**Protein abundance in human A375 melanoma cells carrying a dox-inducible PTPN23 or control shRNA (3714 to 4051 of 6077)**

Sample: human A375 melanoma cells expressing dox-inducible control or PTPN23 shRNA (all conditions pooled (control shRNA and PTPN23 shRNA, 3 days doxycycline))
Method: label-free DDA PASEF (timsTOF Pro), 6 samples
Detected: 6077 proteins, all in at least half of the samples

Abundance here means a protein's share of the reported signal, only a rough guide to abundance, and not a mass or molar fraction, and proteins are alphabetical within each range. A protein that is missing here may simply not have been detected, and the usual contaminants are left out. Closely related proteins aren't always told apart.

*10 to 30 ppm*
gene,protein name
AAK1,AP2-associated protein kinase 1
ABCC1,Multidrug resistance-associated protein 1
ABI2,Abl interactor 2
ABL2,Tyrosine-protein kinase ABL2
ACOT1,Acyl-coenzyme A thioesterase 1
ACTR8,Actin-related protein 8
ACYP1,Acylphosphatase-1
ADAM17,Disintegrin and metalloproteinase domain-containing protein 17
ADAM9,Disintegrin and metalloproteinase domain-containing protein 9
ADO,2-aminoethanethiol dioxygenase
AKR1C2,Aldo-keto reductase family 1 member C2
ALG13,UDP-N-acetylglucosamine transferase subunit ALG13
ALG8,"Dolichyl pyrophosphate Glc1Man9GlcNAc2 alpha-1,3-glucosyltransferase"
ALKBH5,RNA demethylase ALKBH5
ANKLE2,Ankyrin repeat and LEM domain-containing protein 2
APIP,Methylthioribulose-1-phosphate dehydratase
APTX,Aprataxin
ARAP3,"Arf-GAP with Rho-GAP domain, ANK repeat and PH domain-containing protein 3"
ARID2,AT-rich interactive domain-containing protein 2
ARL2BP,ADP-ribosylation factor-like protein 2-binding protein
ASF1B,Histone chaperone ASF1B
ATG101,Autophagy-related protein 101
ATG16L1,Autophagy-related protein 16-1
ATG7,Ubiquitin-like modifier-activating enzyme ATG7
ATP6V1F,V-type proton ATPase subunit F
ATPAF2,ATP synthase mitochondrial F1 complex assembly factor 2
BABAM1,BRISC and BRCA1-A complex member 1
BABAM2,BRISC and BRCA1-A complex member 2
BAG1,BAG family molecular chaperone regulator 1
BAIAP2L2,BAR/IMD domain-containing adapter protein 2-like 2
BCKDHA,"2-oxoisovalerate dehydrogenase subunit alpha, mitochondrial"
BCL2L1,Bcl-2-like protein 1
BCL9L,B-cell CLL/lymphoma 9-like protein
BPTF,Nucleosome-remodeling factor subunit BPTF
C12orf57,Protein C10
C17orf75,Protein Njmu-R1
CALCOCO1,Calcium-binding and coiled-coil domain-containing protein 1
CCDC97,Coiled-coil domain-containing protein 97
CCPG1,Cell cycle progression protein 1
CCS,Copper chaperone for superoxide dismutase
CD46,Membrane cofactor protein
CDC42BPA,Serine/threonine-protein kinase MRCK alpha
CDK2AP1,Cyclin-dependent kinase 2-associated protein 1
CFAP36,Cilia- and flagella-associated protein 36
CHCHD2,Coiled-coil-helix-coiled-coil-helix domain-containing protein 2
CHD7,Chromodomain-helicase-DNA-binding protein 7
CHURC1,Protein Churchill
CIAO3,Cytosolic iron-sulfur assembly component 3
CKS2,Cyclin-dependent kinases regulatory subunit 2
CNOT2,CCR4-NOT transcription complex subunit 2
CNOT7,CCR4-NOT transcription complex subunit 7
COA6,Cytochrome c oxidase assembly factor 6 homolog
COG5,Conserved oligomeric Golgi complex subunit 5
COL4A2,Collagen alpha-2(IV) chain
COMMD5,COMM domain-containing protein 5
COX15,Heme A synthase COX15
CPNE8,Copine-8
CTDP1,RNA polymerase II subunit A C-terminal domain phosphatase
CTH,Cystathionine gamma-lyase
CTHRC1,Collagen triple helix repeat-containing protein 1
CTTNBP2NL,CTTNBP2 N-terminal-like protein
CYB5A,Cytochrome b5
DCUN1D1,DCN1-like protein 1
DCXR,L-xylulose reductase
DDAH1,"N(G),N(G)-dimethylarginine dimethylaminohydrolase 1"
DENND4C,DENN domain-containing protein 4C
DLG1,Disks large homolog 1
DNAJC15,DnaJ homolog subfamily C member 15
DNAJC19,Mitochondrial import inner membrane translocase subunit TIM14
DSCC1,Sister chromatid cohesion protein DCC1
DYNLT3,Dynein light chain Tctex-type 3
EDEM3,ER degradation-enhancing alpha-mannosidase-like protein 3
EIF4E2,Eukaryotic translation initiation factor 4E type 2
ENSA,Alpha-endosulfine
ERCC5,DNA excision repair protein ERCC-5
ERGIC3,Endoplasmic reticulum-Golgi intermediate compartment protein 3
EYA3,Protein phosphatase EYA3
FAHD1,"Oxaloacetate tautomerase FAHD1, mitochondrial"
FAM111B,Serine protease FAM111B
FAM114A1,Protein NOXP20
FAR1,Fatty acyl-CoA reductase 1
FBXO28,F-box only protein 28
FCF1,rRNA-processing protein FCF1 homolog
FDFT1,Squalene synthase
FECH,"Ferrochelatase, mitochondrial"
FHL3,Four and a half LIM domains protein 3
FNBP1,Formin-binding protein 1
FOXRED1,FAD-dependent oxidoreductase domain-containing protein 1
FUNDC2,FUN14 domain-containing protein 2
FYCO1,FYVE and coiled-coil domain-containing protein 1
GAMT,Guanidinoacetate N-methyltransferase
GCFC2,Intron Large complex component GCFC2
GEMIN8,Gem-associated protein 8
GGPS1,Geranylgeranyl pyrophosphate synthase
GLB1,Beta-galactosidase
GLRX5,"Glutaredoxin-related protein 5, mitochondrial"
GMEB1,Glucocorticoid modulatory element-binding protein 1
GPATCH11,G patch domain-containing protein 11
GRK2,Beta-adrenergic receptor kinase 1
GSPT2,Eukaryotic peptide chain release factor GTP-binding subunit ERF3B
GTF2H2,General transcription factor IIH subunit 2
HAUS8,HAUS augmin-like complex subunit 8
HDHD2,Haloacid dehalogenase-like hydrolase domain-containing protein 2
HELZ,Probable helicase with zinc finger domain
HLA-DQA1,"HLA class II histocompatibility antigen, DQ alpha 1 chain"
HMGA1,High mobility group protein HMG-I/HMG-Y
HMOX1,Heme oxygenase 1
HPDL,4-hydroxyphenylpyruvate dioxygenase-like protein
HTRA2,"Serine protease HTRA2, mitochondrial"
HUS1,Checkpoint protein HUS1
IBA57,"Iron-sulfur cluster assembly factor IBA57, mitochondrial"
IFIT3,Interferon-induced protein with tetratricopeptide repeats 3
IFRD2,Interferon-related developmental regulator 2
IFT81,Intraflagellar transport protein 81 homolog
IGF1R,Insulin-like growth factor 1 receptor
IMPACT,Protein IMPACT
INPP1,Inositol polyphosphate 1-phosphatase
INTS5,Integrator complex subunit 5
INTS9,Integrator complex subunit 9
IRAK1,Interleukin-1 receptor-associated kinase 1
ISG20,Interferon-stimulated gene 20 kDa protein
ISYNA1,Inositol-3-phosphate synthase 1
ITM2B,Integral membrane protein 2B
ITM2C,Integral membrane protein 2C
ITPK1,Inositol-tetrakisphosphate 1-kinase
JAGN1,Protein jagunal homolog 1
JUNB,Transcription factor JunB
KCTD9,BTB/POZ domain-containing protein KCTD9
KDM5C,Lysine-specific demethylase 5C
KIF3B,Kinesin-like protein KIF3B
KIF5C,Kinesin heavy chain isoform 5C
KIRREL1,Kin of IRRE-like protein 1
KLHL9,Kelch-like protein 9
KMT2A,Histone-lysine N-methyltransferase 2A
KNOP1,Lysine-rich nucleolar protein 1
LAMTOR2,Ragulator complex protein LAMTOR2
LLPH,Protein LLP homolog
LRP8,Low-density lipoprotein receptor-related protein 8
LYN,Tyrosine-protein kinase Lyn
MAN1B1,"Endoplasmic reticulum mannosyl-oligosaccharide 1,2-alpha-mannosidase"
MAPK8,Mitogen-activated protein kinase 8
MBNL1,Muscleblind-like protein 1
MCRIP1,Mapk-regulated corepressor-interacting protein 1
MED15,Mediator of RNA polymerase II transcription subunit 15
MED19,Mediator of RNA polymerase II transcription subunit 19
MED20,Mediator of RNA polymerase II transcription subunit 20
MED24,Mediator of RNA polymerase II transcription subunit 24
MEF2D,Myocyte-specific enhancer factor 2D
MEN1,Menin
MEOX2,Homeobox protein MOX-2
MGST3,"Glutathione S-transferase 3, mitochondrial"
MICU1,"Calcium uptake protein 1, mitochondrial"
MKLN1,Muskelin
MMP14,Matrix metalloproteinase-14
MOB4,MOB-like protein phocein
MOCS2,Molybdopterin synthase catalytic subunit
MRPL10,Large ribosomal subunit protein uL10m
MRPL16,Large ribosomal subunit protein uL16m
MRPL28,Large ribosomal subunit protein bL28m
MRRF,"Ribosome-recycling factor, mitochondrial"
MTA3,Metastasis-associated protein MTA3
MTCL2,Microtubule cross-linking factor 2
MTHFS,5-formyltetrahydrofolate cyclo-ligase
MTM1,Myotubularin
MTMR1,Phosphatidylinositol-3-phosphate phosphatase MTMR1
MVK,Mevalonate kinase
MXRA7,Matrix-remodeling-associated protein 7
MYH14,Myosin-14
MYL6B,Myosin light chain 6B
MYO19,Unconventional myosin-XIX
NAA16,"N-alpha-acetyltransferase 16, NatA auxiliary subunit"
NADK2,"NAD kinase 2, mitochondrial"
NAGLU,Alpha-N-acetylglucosaminidase
NBAS,NBAS subunit of NRZ tethering complex
NDFIP2,NEDD4 family-interacting protein 2
NDUFA11,NADH dehydrogenase [ubiquinone] 1 alpha subcomplex subunit 11
NDUFA8,NADH dehydrogenase [ubiquinone] 1 alpha subcomplex subunit 8
NDUFB3,NADH dehydrogenase [ubiquinone] 1 beta subcomplex subunit 3
NECTIN2,Nectin-2
NEDD1,Protein NEDD1
NELFE,Negative elongation factor E
NFATC2,"Nuclear factor of activated T-cells, cytoplasmic 2"
NFXL1,NF-X1-type zinc finger protein NFXL1
NIPSNAP3A,Protein NipSnap homolog 3A
NMRAL1,NmrA-like family domain-containing protein 1
NR3C1,Glucocorticoid receptor
NSL1,Kinetochore-associated protein NSL1 homolog
NSMCE2,E3 SUMO-protein ligase NSE2
NSRP1,Nuclear speckle splicing regulatory protein 1
NSUN4,5-cytosine rRNA methyltransferase NSUN4
NT5C,"5'(3')-deoxyribonucleotidase, cytosolic type"
NUDT19,Acyl-coenzyme A diphosphatase NUDT19
NUMB,Protein numb homolog
NUP35,Nucleoporin NUP35
NUSAP1,Nucleolar and spindle-associated protein 1
ORC2,Origin recognition complex subunit 2
OTUD5,OTU domain-containing protein 5
OXSM,"3-oxoacyl-[acyl-carrier-protein] synthase, mitochondrial"
PACS1,Phosphofurin acidic cluster sorting protein 1
PALM2AKAP2,PALM2-AKAP2 fusion protein
PARP14,Protein mono-ADP-ribosyltransferase PARP14
PAXBP1,PAX3- and PAX7-binding protein 1
PCBP4,Poly(rC)-binding protein 4
PEX11B,Peroxisomal membrane protein 11B
PEX14,Peroxisomal membrane protein PEX14
PEX5,Peroxisomal targeting signal 1 receptor
PFKFB2,"6-phosphofructo-2-kinase/fructose-2,6-bisphosphatase 2"
PHLDB1,Pleckstrin homology-like domain family B member 1
PLEKHF1,Pleckstrin homology domain-containing family F member 1
PLP1,Myelin proteolipid protein
PLPBP,Pyridoxal phosphate homeostasis protein
POGK,Pogo transposable element with KRAB domain
POGLUT1,Protein O-glucosyltransferase 1
POLE,DNA polymerase epsilon catalytic subunit A
POLR3B,DNA-directed RNA polymerase III subunit RPC2
POLR3G,DNA-directed RNA polymerase III subunit RPC7
POMP,Proteasome maturation protein
PPIL3,Peptidyl-prolyl cis-trans isomerase-like 3
PPM1B,Protein phosphatase 1B
PPP2R1B,Serine/threonine-protein phosphatase 2A 65 kDa regulatory subunit A beta isoform
PRPS1,Ribose-phosphate pyrophosphokinase 1
PSMB9,Proteasome subunit beta type-9
PTMA,Prothymosin alpha
PTPN9,Tyrosine-protein phosphatase non-receptor type 9
PTS,6-pyruvoyl tetrahydrobiopterin synthase
PYCR1,"Pyrroline-5-carboxylate reductase 1, mitochondrial"
RANBP10,Ran-binding protein 10
RAP1A,Ras-related protein Rap-1A
RBM7,RNA-binding protein 7
RBMXL1,"RNA binding motif protein, X-linked-like-1"
REPS1,RalBP1-associated Eps domain-containing protein 1
RFT1,Man(5)GlcNAc(2)-PP-dolichol translocation protein RFT1
RHOB,Rho-related GTP-binding protein RhoB
RIMOC1,RAB7A-interacting MON1-CCZ1 complex subunit 1
RIOK3,Serine/threonine-protein kinase RIO3
RIOX1,Ribosomal oxygenase 1
RMC1,Regulator of MON1-CCZ1 complex
RNASEH1,Ribonuclease H1
RNASEH2A,Ribonuclease H2 subunit A
RNF14,E3 ubiquitin-protein ligase RNF14
RNF149,E3 ubiquitin-protein ligase RNF149
RNF181,E3 ubiquitin-protein ligase RNF181
RNGTT,mRNA-capping enzyme
RPE,Ribulose-phosphate 3-epimerase
RPP38,Ribonuclease P protein subunit p38
RPTOR,Regulatory-associated protein of mTOR
RRP36,Ribosomal RNA processing protein 36 homolog
S100A3,Protein S100-A3
SAMD4B,Protein Smaug homolog 2
SDF2L1,Stromal cell-derived factor 2-like protein 1
SDHD,"Succinate dehydrogenase [ubiquinone] cytochrome b small subunit, mitochondrial"
SELENOT,Thioredoxin reductase-like selenoprotein T
SERINC3,Serine incorporator 3
SERPINA3,Alpha-1-antichymotrypsin
SGF29,SAGA-associated factor 29
SH2D4A,SH2 domain-containing protein 4A
SH3BP1,SH3 domain-binding protein 1
SIGMAR1,Sigma non-opioid intracellular receptor 1
SLC25A20,Mitochondrial carnitine/acylcarnitine carrier protein
SLC25A25,Mitochondrial adenyl nucleotide antiporter SLC25A25
SLC35A4,SLC35A4 upstream open reading frame protein
SLC35E1,Solute carrier family 35 member E1
SLC5A6,Sodium-dependent multivitamin transporter
SLC6A6,Sodium- and chloride-dependent taurine transporter
SLMAP,Sarcolemmal membrane-associated protein
SMCHD1,Structural maintenance of chromosomes flexible hinge domain-containing protein 1
SMIM12,Small integral membrane protein 12
SMN1,Survival motor neuron protein
SMURF1,E3 ubiquitin-protein ligase SMURF1
SNUPN,Snurportin-1
SORBS3,Vinexin
SPANXC,Sperm protein associated with the nucleus on the X chromosome C
SPIN1,Spindlin-1
SPRY4,Protein sprouty homolog 4
SRCAP,Helicase SRCAP
SRP19,Signal recognition particle 19 kDa protein
SRPK2,SRSF protein kinase 2
SS18,Protein SSXT
ST3GAL4,"CMP-N-acetylneuraminate-beta-galactosamide-alpha-2,3-sialyltransferase 4"
STAMBPL1,AMSH-like protease
STARD13,StAR-related lipid transfer protein 13
STAU2,Double-stranded RNA-binding protein Staufen homolog 2
STIM1,Stromal interaction molecule 1
STK11IP,Serine/threonine-protein kinase 11-interacting protein
STK38,Serine/threonine-protein kinase 38
STX16,Syntaxin-16
STX4,Syntaxin-4
STX5,Syntaxin-5
SUPT7L,STAGA complex 65 subunit gamma
SUSD2,Sushi domain-containing protein 2
SVIL,Supervillin
SYNGR2,Synaptogyrin-2
SYT11,Synaptotagmin-11
TACC2,Transforming acidic coiled-coil-containing protein 2
TAF12,Transcription initiation factor TFIID subunit 12
TARBP2,RISC-loading complex subunit TARBP2
TBK1,Serine/threonine-protein kinase TBK1
TCEAL4,Transcription elongation factor A protein-like 4
TFAP2C,Transcription factor AP-2 gamma
TGOLN2,Trans-Golgi network integral membrane protein 2
THAP12,52 kDa repressor of the inhibitor of the protein kinase
TJAP1,Tight junction-associated protein 1
TMBIM6,Bax inhibitor 1
TOR1B,Torsin-1B
TPRKB,EKC/KEOPS complex subunit TPRKB
TRAPPC12,Trafficking protein particle complex subunit 12
TRAPPC5,Trafficking protein particle complex subunit 5
TREX1,Three-prime repair exonuclease 1
TRIOBP,TRIO and F-actin-binding protein
TRMT11,tRNA (guanine(10)-N(2))-methyltransferase TRMT11
TRMT5,tRNA (guanine(37)-N(1))-methyltransferase
TSPAN3,Tetraspanin-3
TSR2,Pre-rRNA-processing protein TSR2 homolog
TTC4,Tetratricopeptide repeat protein 4
TTI2,TELO2-interacting protein 2
TVP23B,Golgi apparatus membrane protein TVP23 homolog B
TYW3,tRNA wybutosine-synthesizing protein 3 homolog
UAP1L1,UDP-N-acetylhexosamine pyrophosphorylase-like protein 1
UBAP2,Ubiquitin-associated protein 2
UBE2G1,Ubiquitin-conjugating enzyme E2 G1
UBP1,Upstream-binding protein 1
UBXN6,UBX domain-containing protein 6
UGGT2,UDP-glucose:glycoprotein glucosyltransferase 2
UPF2,Regulator of nonsense transcripts 2
USP36,Ubiquitin carboxyl-terminal hydrolase 36
VKORC1L1,Vitamin K epoxide reductase complex subunit 1-like protein 1
VPS37B,Vacuolar protein sorting-associated protein 37B
WASHC2C,WASH complex subunit 2C
WBP4,WW domain-binding protein 4
WLS,Protein wntless homolog
XRCC4,DNA repair protein XRCC4
ZFC3H1,Zinc finger C3H1 domain-containing protein
ZFYVE16,Zinc finger FYVE domain-containing protein 16
ZMAT2,Zinc finger matrin-type protein 2
ZMYM2,Zinc finger MYM-type protein 2
ZNF106,Zinc finger protein 106
ZNF92,Zinc finger protein 92
ZNFX1,NFX1-type zinc finger-containing protein 1